infA Translation initiation factor IF-1 in Streptomyces coelicolor [P60515]

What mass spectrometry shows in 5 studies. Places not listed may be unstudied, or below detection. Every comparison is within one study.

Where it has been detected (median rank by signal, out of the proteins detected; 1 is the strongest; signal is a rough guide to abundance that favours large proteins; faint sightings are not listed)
- cultured cells — #160 of 1900 (4 studies, 120 to 280)

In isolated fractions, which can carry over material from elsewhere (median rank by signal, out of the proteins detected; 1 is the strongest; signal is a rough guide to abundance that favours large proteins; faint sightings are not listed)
- cultured cells, 70S ribosome fraction — #77 of 390 (1 study)

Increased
- strain 2H1I vs wild type [Streptomyces coelicolor colonies grown on SFM agar]: 1.5-fold (n=3)
- strain 9H1A vs wild type [Streptomyces coelicolor colonies grown on SFM agar]: 1.6-fold (n=3)
- strain 9H1B vs wild type [Streptomyces coelicolor colonies grown on SFM agar]: 1.8-fold (n=3)

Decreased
- 65 h vs 33 h after inoculation (after vs before phosphate depletion) [mycelium of Streptomyces coelicolor M1152 from batch fermentations]: 1.8-fold (n=3)
- wblC deletion vs wild type, both treated with tetracycline [70S ribosome fractions from Streptomyces coelicolor A3(2) wblC deletion mutant cells vs 70S ribosome fractions from wild-type Streptomyces coelicolor A3(2) cells]: 3.3-fold (n=4)